**Ras-related protein Rab-14 (RAB14), Oryctolagus cuniculus**

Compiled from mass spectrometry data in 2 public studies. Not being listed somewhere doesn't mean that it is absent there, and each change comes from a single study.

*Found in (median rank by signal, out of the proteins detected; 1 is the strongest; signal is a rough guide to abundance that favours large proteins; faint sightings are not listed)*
- liver  no. 490 of 1100 (1 study)
- liver (Oryctolagus cuniculus with Rabbit haemorrhagic disease virus)  no. 540 of 1200 (1 study)
- heart left ventricle  no. 1100 of 4300 (1 study)